# Cytochrome c oxidase assembly protein COX20, mitochondrial (COX20) in Chlorocebus sabaeus

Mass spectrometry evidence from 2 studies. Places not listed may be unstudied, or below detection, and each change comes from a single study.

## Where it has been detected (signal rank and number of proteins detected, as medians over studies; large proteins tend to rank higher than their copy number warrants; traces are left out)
COS-7 cells  #1600 of 7900 (1 study)

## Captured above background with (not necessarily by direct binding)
GFP-Rac1 Q61L pull-down vs GFP alone, in anti-GFP pull-downs from transfected COS7 cells: quantified only in Rac1 Q61L (n=3)
GFP-Rac1 P29S/Q61L pull-down vs GFP alone, in anti-GFP pull-downs from transfected COS7 cells: quantified only in Rac1 P29S/Q61L (n=3)